## UNE6 (LUC7 related protein), Arabidopsis thaliana

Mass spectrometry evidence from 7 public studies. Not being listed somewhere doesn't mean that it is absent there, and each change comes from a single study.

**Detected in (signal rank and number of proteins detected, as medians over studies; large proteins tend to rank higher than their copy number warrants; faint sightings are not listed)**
* seedling | rank 2800 of 6300 (2 studies, 1500 to 4200)
* seed | rank 3200 of 7800 (1 study)
* root | rank 3200 of 4800 (1 study)
* whole plant | rank 5500 of 10000 (1 study)

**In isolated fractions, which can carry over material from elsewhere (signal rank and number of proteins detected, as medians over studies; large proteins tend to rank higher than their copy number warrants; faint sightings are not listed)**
* cell suspension culture, soluble fraction | rank 1700 of 6000 (1 study)

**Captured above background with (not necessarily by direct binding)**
* AtGRP7 RNA-bait pull-down vs empty beads — pull-downs with beads from nucleoplasmic protein extract of Arabidopsis thaliana — 3.6-fold (n=4)